Title: Saccharomyces cerevisiae DUG3 – Probable glutamine amidotransferase DUG3

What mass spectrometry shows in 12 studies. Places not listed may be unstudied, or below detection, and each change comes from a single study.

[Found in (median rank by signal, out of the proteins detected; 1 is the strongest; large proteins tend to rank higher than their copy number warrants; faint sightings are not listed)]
- cultured cells | rank 2400 of 4000 (9 studies, middle half 2200 to 2500)

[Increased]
- two-compartment scale-down system with glucose gradients vs single well-mixed chemostat [glucose-limited chemostat cultures of Saccharomyces cerevisiae CEN.PK113-7D]: 1.6-fold (n=18)
- 2 h recovery vs YPE growth, wild type [Saccharomyces cerevisiae cells]: 1.6-fold (n=3)
- desiccated and rehydrated soluble fraction vs total lysate [clarified lysate of Saccharomyces cerevisiae BY4742 cells from log-phase culture]: 1.8-fold (n=3)

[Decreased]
- 8 mM DTT (2 h) vs untreated [whole-cell homogenate of Saccharomyces cerevisiae (strain SSY122) cells grown in SCD medium]: quantified only in untreated (n=3)
- 2 ug/ml tunicamycin (3 h) vs untreated [whole-cell homogenate of Saccharomyces cerevisiae (strain SSY122) cells grown in SCD medium]: quantified only in untreated (n=3)